## rps-8 Small ribosomal subunit protein eS8, Caenorhabditis elegans [P48156]

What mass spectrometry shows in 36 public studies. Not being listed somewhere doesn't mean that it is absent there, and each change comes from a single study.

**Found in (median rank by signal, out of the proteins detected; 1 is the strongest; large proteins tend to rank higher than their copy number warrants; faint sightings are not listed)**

• gonad; #28 of 2500 (1 study)
• gravid adult; #40 of 3400 (1 study)
• embryo; #36 of 1900 (1 study)
• intestine; #39 of 2100 (1 study)
• whole body; #64 of 4900 (10 studies, middle half 59 to 82)
• larva; #53 of 3300 (1 study)
• whole worm; #35 of 1400 (1 study)
• adult worm; #45 of 2100 (1 study)
• L4 larva; #66 of 3800 (2 studies, 55 to 76)
• whole animal; #82 of 4700 (4 studies, 58 to 180)
• whole organism; #76 of 3800 (7 studies, 21 to 410)
• germline; #39 of 720 (1 study)
• young adult; #130 of 3000 (4 studies, 66 to 230)
• dauer larva; #160 of 3100 (1 study)

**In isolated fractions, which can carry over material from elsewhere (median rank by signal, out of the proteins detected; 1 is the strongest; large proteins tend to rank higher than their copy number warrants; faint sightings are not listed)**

• whole animal, insoluble fraction; #33 of 3900 (1 study)
• L4 larva, mitochondria; #42 of 5900 (1 study)
• whole animal, polysomes; #33 of 2900 (1 study)
• whole-animal lysate, insoluble fraction; #46 of 2700 (1 study)
• whole-animal lysate, soluble fraction; #71 of 4000 (1 study)
• larva, soluble fraction; #59 of 790 (1 study)

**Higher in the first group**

• insoluble fraction of lysate from non-synchronized hsp-17 deletion Caenorhabditis elegans heated at 37 °C; added Hsp16.2 vs no added chaperone: 3.6x (n=4)
• whole day 5 adult Caenorhabditis elegans worms; rpn-6 RNAi vs empty vector RNAi: 2.6x (n=3)

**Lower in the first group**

• single whole adult Caenorhabditis elegans worms; adult day 10 vs adult day 1: 3.3x (n=10)
• single whole adult Caenorhabditis elegans worms; adult day 5 vs adult day 1: 2.9x (n=11)
• whole L1 larvae of Caenorhabditis elegans (wild type N2); UV-B (60 mJ/cm2, 6 h) vs mock treatment: 1.6x (n=5)
• insoluble protein aggregates from Caenorhabditis elegans; day 6 vs day 0, wild type: 1.7x (n=3)
• soluble fraction of lysate from non-synchronized hsp-17 deletion Caenorhabditis elegans heated at 37 °C; added Hsp17 vs no added chaperone: 1.6x (n=4)
• whole adult C. elegans worms; day 5 vs day 1 of adulthood, wild type: 2.6x (n=4)
• whole adult C. elegans worms; day 15 vs day 1 of adulthood, wild type: 6.7x (n=4)
• whole adult Caenorhabditis elegans worms fed E. coli HT115; tif-1A RNAi vs control RNAi at adult day 12: 1.9x (n=5)
• whole adult Caenorhabditis elegans worms fed E. coli HT115; adult day 12 vs adult day 2, both control RNAi: 1.8x (n=5)

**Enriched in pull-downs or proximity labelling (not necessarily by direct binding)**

• anti-GFP pull-downs from embryo extracts of C. elegans expressing SNA-2::GFP and auxin-degron-tagged SNA-3; SNA-2::GFP pull-down vs control beads, 5-Ph-IAA-AM-treated embryos: 2.1x (n=3)
• anti-GFP pull-downs from RNase-treated embryo extracts of C. elegans expressing SUT-1::GFP; SUT-1::GFP pull-down vs control beads, RNase-treated extract: 56x (n=3)